# 4-hydroxybenzoate hydroxylase (pobA), Pseudomonas putida

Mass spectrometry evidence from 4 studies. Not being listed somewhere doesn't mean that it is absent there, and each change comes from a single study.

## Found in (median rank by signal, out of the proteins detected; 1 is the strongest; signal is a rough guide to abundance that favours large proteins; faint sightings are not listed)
- cultured cells  #1200 of 2800 (2 studies, 8 to 2300)

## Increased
- fleQ deletion vs parent strain, in engineered Pseudomonas putida KT2440 strain 2162 cells: 2.3× (n=4)
- gacA deletion vs parent strain, in engineered Pseudomonas putida KT2440 strain 2162 cells: 4.1× (n=4)
- p-coumarate added to D-alanine and L-malate vs D-alanine and L-malate alone, in engineered Pseudomonas putida KT2440 strain grown in M9 minimal medium: quantified only in pCA + ala + mal (n=3)
- 48 h vs 8 h in deepwell plates, in Pseudomonas putida KT2440 engineered strain 2595: 4.6× (n=3)
- 24 h vs 8 h in tubes, in Pseudomonas putida KT2440 engineered strain 2595: 3.5× (n=3)
- 48 h vs 8 h in tubes, in Pseudomonas putida KT2440 engineered strain 2595: 14× (n=3)